**PUT2 (Multifunctional fusion protein), Candida albicans**

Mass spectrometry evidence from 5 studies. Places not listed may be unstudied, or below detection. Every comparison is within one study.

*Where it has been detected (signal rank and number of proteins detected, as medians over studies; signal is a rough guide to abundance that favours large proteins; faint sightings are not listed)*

cultured cells — rank 600 of 3600 (3 studies, 510 to 690)
bone marrow-derived macrophages (Mus musculus with Candida albicans) — rank 2800 of 9300 (1 study)

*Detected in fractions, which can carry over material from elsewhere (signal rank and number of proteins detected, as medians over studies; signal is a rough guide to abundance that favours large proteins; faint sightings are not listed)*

cultured cells, mitochondria — rank 65 of 2000 (1 study)

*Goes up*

Candida albicans SC5314 cells; Lee medium vs YNB minimal medium: 3.8x (n=4)
Candida albicans SC5314 cells; Spider medium vs YNB minimal medium: 5.3x (n=4)